== STK4 – Serine/threonine-protein kinase 4 in Homo sapiens (entries 1 to 206 of 620) ==

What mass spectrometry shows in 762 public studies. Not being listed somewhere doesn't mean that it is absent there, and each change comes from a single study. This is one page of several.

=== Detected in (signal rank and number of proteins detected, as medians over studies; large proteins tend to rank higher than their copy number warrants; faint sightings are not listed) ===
RC-K8 cells; no. 130 of 7800 (1 study)
CD4+CCR6+ T cells; no. 300 of 5000 (1 study)
naive T cells; no. 340 of 5400 (1 study)
ileum; no. 290 of 3500 (1 study)
conventional CD4+ T cells; no. 280 of 3000 (1 study)
memory T cells; no. 400 of 5500 (1 study)
CD3+ T cells; no. 300 of 3100 (1 study)
JJN-3 cells; no. 500 of 8400 (1 study)
sputum; no. 280 of 2600 (1 study)
regulatory T cells; no. 310 of 3100 (1 study)
NCI-H929 cells; no. 520 of 8500 (1 study)
neutrophils; no. 310 of 3100 (4 studies, 280 to 380)
sweat; no. 180 of 940 (1 study)
pleura; no. 490 of 5500 (1 study)
lymphoblastoid cells; no. 400 of 3600 (2 studies, 280 to 520)
peripheral blood mononuclear cells; no. 530 of 5900 (5 studies, 250 to 820)
blood neutrophils; no. 440 of 3800 (9 studies, middle half 430 to 750)
mature monocyte-derived dendritic cells; no. 450 of 3800 (1 study)
monocyte-derived mature dendritic cells; no. 460 of 3900 (1 study)
monocyte-derived mature dendritic cells (Homo sapiens with Human alphaherpesvirus 1); no. 480 of 3900 (1 study)
monocyte-derived mature dendritic cells (Homo sapiens with Human alphaherpesvirus 2); no. 490 of 3900 (1 study)
mature monocyte-derived dendritic cells (Homo sapiens with human herpesvirus 2); no. 480 of 3800 (1 study)
mature monocyte-derived dendritic cells (Homo sapiens with human herpesvirus 1); no. 520 of 3800 (1 study)
umbilical cord blood; no. 400 of 2200 (1 study)
naive B cells; no. 500 of 3300 (2 studies, 440 to 560)
OCI-Ly1 cells; no. 840 of 7900 (1 study)
induced regulatory T cells; no. 560 of 3500 (1 study)
T2 cells; no. 660 of 4700 (1 study)
thymus; no. 530 of 3100 (1 study)
CD8+ T cells; no. 500 of 2600 (3 studies, 370 to 1200)
OPM-2 cells; no. 870 of 8100 (1 study)
THP-1 macrophages (Homo sapiens with Vaccinia virus); no. 840 of 7200 (1 study)
activated CD4+ T cells; no. 580 of 3400 (1 study)
LP-1 cells; no. 950 of 8100 (1 study)
TEX cells; no. 870 of 6800 (1 study)
skin-derived mast cells; no. 690 of 4100 (1 study)
iPSC-derived dopaminergic neurons; no. 1100 of 8800 (1 study)
HMy2.C1R cells; no. 1100 of 7700 (1 study)
BT40 cells; no. 820 of 4600 (1 study)
HMC3 cells; no. 1100 of 8200 (1 study)
QH cells; no. 740 of 3500 (1 study)
SD-1 cells; no. 960 of 5700 (1 study)
NALM-6 cells; no. 1200 of 8100 (1 study)
gingival crevicular fluid (Homo sapiens with microbial community); no. 660 of 2500 (1 study)
platelets; no. 780 of 3300 (6 studies, 590 to 1100)
chronic lymphocytic leukemia cells; no. 850 of 3800 (3 studies, 430 to 880)
CD4+ T cells; no. 1000 of 5200 (4 studies, 370 to 2000)
leukocytes; no. 420 of 880 (1 study)
LM2 cells; no. 1200 of 7400 (1 study)
OE33 cells; no. 880 of 3700 (1 study)
anus; no. 730 of 2600 (1 study)
kidney cortex; no. 460 of 960 (1 study)
T cells; no. 920 of 3900 (6 studies, 310 to 1600)
SIG-M5 cells; no. 1100 of 5800 (1 study)
NB4 cells; no. 1100 of 4900 (2 studies, 680 to 1400)
mammary epithelial and breast cancer cell lines; no. 1000 of 4300 (1 study)
JeKo-1 cells; no. 1100 of 5500 (1 study)
CD4+ CAR-T cells; no. 1100 of 5100 (1 study)
Panc 10.05 cells; no. 1100 of 5500 (1 study)
leukemic stem/progenitor cells; no. 1400 of 7800 (1 study)
iPSC-derived neuronal cells; no. 1400 of 7600 (1 study)
iPSC-derived macrophages; no. 1100 of 5300 (3 studies, 980 to 2800)
monocytes; no. 840 of 2900 (4 studies, 710 to 1300)
blood platelets; no. 800 of 2600 (4 studies, 260 to 1000)
MOLT-4 cells; no. 1200 of 5600 (2 studies, 1100 to 1300)
white blood cells; no. 730 of 2100 (2 studies, 230 to 1200)
KBM-7 cells; no. 1400 of 7500 (1 study)
adipose tissue mast cells; no. 870 of 3000 (1 study)
MM.1S cells; no. 1200 of 5600 (8 studies, middle half 820 to 1400)
iPSC-derived microglia; no. 1300 of 6500 (3 studies, 450 to 1300)
low-density neutrophils; no. 920 of 3200 (1 study)
Ramos cells; no. 1100 of 4500 (5 studies, 860 to 1100)
testis; no. 1200 of 5700 (1 study)
HL-60 cells; no. 1200 of 5400 (5 studies, 870 to 2000)
mobilized peripheral blood CD34+ cells; no. 1500 of 8300 (1 study)
bronchoalveolar lavage fluid; no. 1100 of 4600 (1 study)
B cells; no. 910 of 2900 (3 studies, 620 to 1000)
CD34+ hematopoietic stem/progenitor cells; no. 1400 of 7000 (1 study)
OCI-AML2 cells; no. 1200 of 5200 (2 studies, 1000 to 1400)
skin mast cells; no. 920 of 2900 (1 study)
U1 cells (Homo sapiens with Human immunodeficiency virus 1); no. 1400 of 6400 (1 study)
bone marrow plasma cells; no. 1200 of 4900 (2 studies, 830 to 1600)
PL-21 cells; no. 1300 of 5700 (1 study)
KMS-34 cells; no. 1200 of 4700 (1 study)
peripheral blood leukemia cells; no. 1300 of 5600 (3 studies, 1300 to 1500)
microglia; no. 1500 of 7200 (1 study)
AsPC-1 cells; no. 1300 of 5300 (2 studies, 980 to 1700)
cultured breast cell line; no. 1500 of 6900 (1 study)
peripheral blood AML blasts; no. 1400 of 5500 (1 study)
pancreatic tumor; no. 1700 of 8200 (2 studies, 1600 to 1800)
SKM-1 cells; no. 1500 of 6000 (1 study)
H1299 cells; no. 1600 of 7300 (3 studies, 1600 to 2000)
1321N1 cells; no. 2000 of 11000 (1 study)
monocyte-derived macrophages; no. 1200 of 4300 (9 studies, middle half 1000 to 1700)
THP-1 macrophages; no. 1300 of 4800 (9 studies, middle half 1200 to 1400)
cultured cancer cells; no. 1800 of 8300 (1 study)
osteosarcoma cells; no. 1600 of 7100 (1 study)
C1R cells; no. 920 of 2200 (1 study)
AML cells; no. 1500 of 5800 (4 studies, 860 to 1900)
foreskin fibroblasts; no. 1700 of 7200 (1 study)
LX-2 cells; no. 1700 of 7300 (2 studies, 1100 to 2300)
SW1990 cells; no. 1700 of 7000 (1 study)
bone marrow leukemic blasts; no. 930 of 2200 (1 study)
CD8+ CAR-T cells; no. 1600 of 6400 (1 study)
U937 cells; no. 1500 of 5400 (6 studies, 260 to 2100)
tonsil; no. 1200 of 3600 (2 studies, 1100 to 1300)
synovial membrane; no. 1700 of 7000 (1 study)
BLM cells; no. 1800 of 7700 (1 study)
AC16 cells; no. 1700 of 6500 (2 studies, 1600 to 1800)
cholangiocytes; no. 1800 of 7500 (1 study)
spleen; no. 1200 of 3200 (1 study)
embryoid bodies; no. 1800 of 7200 (1 study)
HCCLM3 cells; no. 1600 of 5800 (1 study)
HUVEC-CS cells; no. 1600 of 5900 (1 study)
SEM cells; no. 1900 of 8100 (1 study)
EOL-1 cells; no. 1600 of 5900 (1 study)
SKOV3-IP1 cells; no. 1700 of 6300 (1 study)
ME-1 cells; no. 1600 of 5800 (1 study)
MM6 cells; no. 1700 of 5900 (1 study)
OCI-AML5 cells; no. 1700 of 5900 (1 study)
Jurkat cells; no. 1700 of 5900 (16 studies, middle half 1200 to 1900)
KG-1 cells; no. 1700 of 6000 (1 study)
THP-1 cells; no. 1500 of 4800 (17 studies, middle half 1300 to 1700)
OECM-1 cells; no. 1800 of 6700 (1 study)
Mono-Mac-6 cells; no. 1700 of 6000 (1 study)
BJ-5ta cells; no. 1800 of 6400 (1 study)
peripheral blood leukocytes; no. 1400 of 4100 (1 study)
lung; no. 1900 of 7300 (4 studies, 1100 to 3100)
SNU-C5 cells (Homo sapiens with Escherichia coli); no. 2100 of 9100 (1 study)
breast tumor; no. 1500 of 4600 (5 studies, 1400 to 2700)
intermediate monocytes; no. 1500 of 4100 (1 study)
ML-2 cells; no. 1700 of 5800 (1 study)
colorectal cancer organoids; no. 1800 of 6200 (3 studies, 1400 to 3300)
iPSC-derived midbrain progenitor cells; no. 1900 of 6700 (1 study)
liver metastasis; no. 1900 of 7000 (1 study)
Burkitt lymphoma tumor; no. 1600 of 4900 (1 study)
MOLT-16 cells; no. 1300 of 3400 (1 study)
MV4-11 cells; no. 1900 of 6300 (6 studies, 1200 to 3300)
THP-1 cells (Homo sapiens with Semliki Forest virus); no. 1600 of 4900 (1 study)
blood serum; no. 860 of 1300 (1 study)
SNU-C5 cells; no. 2100 of 8000 (1 study)
RKO cells; no. 1800 of 5600 (8 studies, middle half 1200 to 2000)
bone marrow; no. 1500 of 3800 (2 studies, 1000 to 2000)
N/TERT keratinocytes; no. 1700 of 4700 (1 study)
hESC-derived organoids; no. 2100 of 7200 (1 study)
stem cell-derived cerebral organoids; no. 1800 of 5600 (1 study)
giant cell tumor of bone cells; no. 2100 of 7000 (1 study)
lymphoma cell lines; no. 2300 of 9100 (1 study)
patient-derived tumoroids; no. 2000 of 6600 (1 study)
COR-L24 cells; no. 2300 of 8500 (1 study)
KG-1a cells; no. 1900 of 6000 (1 study)
differentiated neural progenitor cells; no. 1900 of 5900 (1 study)
RS4;11 cells; no. 1900 of 5800 (1 study)
MOLM-13 cells; no. 1700 of 4800 (4 studies, 600 to 3100)
dermal microvascular endothelial cells; no. 2000 of 6700 (2 studies, 1700 to 2400)
osteoblasts; no. 2100 of 7100 (1 study)
PLB-985 cells; no. 1900 of 5900 (1 study)
monocytes (Homo sapiens with Zika virus); no. 1300 of 2800 (1 study)
vertebra bone marrow; no. 1900 of 5400 (1 study)
NCI-H660 cells; no. 2500 of 9500 (1 study)
EGI-1 cells; no. 1900 of 5800 (1 study)
bone marrow mesenchymal stem cells; no. 2100 of 7100 (1 study)
CCRF-CEM cells; no. 1500 of 3600 (1 study)
SET-2 cells; no. 2000 of 5900 (1 study)
BT-549 cells; no. 2100 of 7000 (3 studies, 1900 to 3400)
143B cells; no. 1700 of 4500 (1 study)
OCI cells; no. 1400 of 2900 (1 study)
brainstem organoids; no. 1400 of 3000 (1 study)
T-ALL cells; no. 2300 of 7500 (1 study)
SW620 cells; no. 2100 of 6700 (4 studies, 1700 to 2600)
U251 cells; no. 2100 of 6600 (2 studies, 1700 to 2600)
OCI-AML3 cells; no. 1700 of 4300 (3 studies, 1200 to 2000)
LOUCY cells; no. 1600 of 3600 (1 study)
kidney tubular epithelial cells; no. 2500 of 9200 (1 study)
HFFF-TERT fibroblasts (Homo sapiens with Vaccinia virus); no. 2200 of 6900 (2 studies, 2000 to 2500)
HFFF2 cells (Homo sapiens with Human betaherpesvirus 5); no. 2200 of 6800 (1 study)
SW480 and SW620 cells; no. 1700 of 3700 (1 study)
D283 Med cells; no. 2700 of 9600 (1 study)
Patu-T cells; no. 1400 of 2800 (1 study)
HFFF-TERT fibroblasts; no. 2300 of 6900 (2 studies, 2000 to 2500)
Flp-In 293 cells; no. 2400 of 7700 (1 study)
oral squamous cell carcinoma; no. 1900 of 4600 (1 study)
HSB-2 cells; no. 1600 of 3300 (1 study)
P12-ICHIKAWA cells; no. 1600 of 3300 (1 study)
iPSC-derived neural cells; no. 2600 of 8300 (1 study)
A2780 cells; no. 2500 of 7600 (2 studies, 1200 to 3700)
SNU-423 cells; no. 2300 of 6600 (1 study)
MRC-5 cells; no. 2200 of 5900 (1 study)
CD34+ bone marrow cells; no. 1800 of 4100 (1 study)
uterine fluid; no. 1400 of 2400 (1 study)
SK-MEL-2 cells; no. 2300 of 6600 (1 study)
pancreatic stellate cells; no. 1900 of 4200 (1 study)
MEL202 R625G-DEG cells; no. 2600 of 7900 (1 study)
pelvis bone marrow; no. 2100 of 5500 (1 study)
colorectal tumor; no. 2200 of 6100 (3 studies, 1500 to 3000)
RPMI-8226 cells; no. 2300 of 6200 (2 studies, 2100 to 2400)
acute myeloid leukemia cells; no. 1900 of 4300 (1 study)
glioma stem cells; no. 2700 of 8500 (2 studies, 1600 to 3700)
HepG2 cells; no. 2500 of 7200 (15 studies, middle half 2200 to 3400)
SW480 cells; no. 2400 of 6700 (8 studies, middle half 2300 to 2700)
MRC-5 cells (Homo sapiens with Simian adenovirus Y25 with Severe acute respiratory syndrome coronavirus 2); no. 2300 of 5900 (1 study)
A375R cells; no. 2200 of 5600 (1 study)
KM12L4a cells; no. 2200 of 5600 (1 study)
Kasumi-1 cells; no. 2000 of 4500 (3 studies, 1400 to 2500)
A673 cells; no. 2300 of 5900 (2 studies, 2000 to 2600)
T-REx-293 cells; no. 2500 of 7100 (2 studies, 2100 to 2800)